Title: Polar metabolites of the mouse fetal brain at embryonic day 10.5, positive-ion HILIC LC-MS

Brains were dissected from mouse fetuses at embryonic day 10.5, carried by wild-type dams with normal blood glucose. Before tissue collection, each dam was fasted overnight and then infused through the tail vein with 13C-labelled glucose for three hours under isoflurane anaesthesia. Extracts were made in cold 80% methanol and analysed by HILIC chromatography with positive-ion mass spectrometry, which favours amines, amino acids, choline compounds and carnitines.

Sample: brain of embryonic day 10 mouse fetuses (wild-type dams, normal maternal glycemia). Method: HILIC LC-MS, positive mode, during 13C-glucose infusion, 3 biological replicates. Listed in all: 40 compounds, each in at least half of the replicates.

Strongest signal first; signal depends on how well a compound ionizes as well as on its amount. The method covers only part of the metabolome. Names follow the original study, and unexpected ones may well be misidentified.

- Phosphocholine
- Creatine
- Proline
- Carnitine
- Glycerophosphocholine
- Betaine
- CAR 2:0
- Leucine or Isoleucine
- Lysine
- Arginine
- Valine
- Phenylalanine
- Threonine
- Methionine
- Alanine
- Ornithine
- S-Adenosylmethionine
- Choline
- gamma-Butyrobetaine
- Asparagine
- Nicotinamide
- Creatinine
- Aspartic acid
- NAD+
- 5'-Methylthioadenosine
- Adenosine
- Kynurenine
- CAR 3:0
- Methionine sulfoxide
- Serine
- Glycine
- Citrulline
- CDP-choline
- N6,N6,N6-Trimethyllysine
- AIR
- NADP+
- 3-Hydroxy-trimethyllysine
- Riboflavin
- Kynurenic acid
- Cystathionine

The most intense signals come from phosphocholine, creatine, proline, carnitine and glycerophosphocholine, and choline-derived compounds make up much of the top of the list. This fits a rapidly growing neural tissue that is laying down membrane phospholipid. Peak areas reflect how well each compound ionizes as well as how much of it is present, so ranks between different compounds are approximate.